== Compounds identified in ethanol extracts of chocolate and chocolate pudding ==

Two chocolate-based foods, a chocolate and a Belgian chocolate pudding, were extracted with ethanol and analysed by reversed-phase liquid chromatography with tandem mass spectrometry in positive ion mode. Compounds were named by library matching of fragment spectra and pooled across the two products. Chocolate is made from fermented, roasted cocoa beans (Theobroma cacao).

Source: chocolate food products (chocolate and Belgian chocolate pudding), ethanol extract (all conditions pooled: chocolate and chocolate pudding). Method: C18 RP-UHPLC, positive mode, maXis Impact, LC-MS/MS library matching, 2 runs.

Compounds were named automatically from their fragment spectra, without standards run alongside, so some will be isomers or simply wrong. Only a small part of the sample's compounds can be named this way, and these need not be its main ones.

{"molecule": "Phenylalanine", "runs seen in": "2/2"}
{"molecule": "Theobromine", "runs seen in": "2/2"}
{"molecule": "Tryptophan", "runs seen in": "2/2"}
{"molecule": "Adenine", "runs seen in": "1/2"}
{"molecule": "Glycerophosphocholine", "runs seen in": "1/2"}
{"molecule": "Tetrahydroharman-3-carboxylic acid", "runs seen in": "1/2"}

Theobromine, the main methylxanthine of cocoa, was matched in both products. Tetrahydroharman-3-carboxylic acid, a tetrahydro-beta-carboline formed from tryptophan during fermentation and roasting, is known from cocoa products. Because the pudding also contains milk and other ingredients, not every compound can be attributed to cocoa.